5569787 – Eukaryotic translation initiation factor 4 gamma 2 in Aedes aegypti

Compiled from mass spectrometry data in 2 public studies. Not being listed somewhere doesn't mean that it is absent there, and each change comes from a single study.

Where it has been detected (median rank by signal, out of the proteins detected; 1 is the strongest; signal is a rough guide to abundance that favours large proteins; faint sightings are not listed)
- embryo (Aedes aegypti with Wolbachia pipientis)  #570 of 1000 (1 study)
- Aag-2 cells (Aedes aegypti with Chikungunya virus)  #790 of 1300 (1 study)
- testis (Aedes aegypti with Wolbachia pipientis)  #1400 of 2400 (1 study)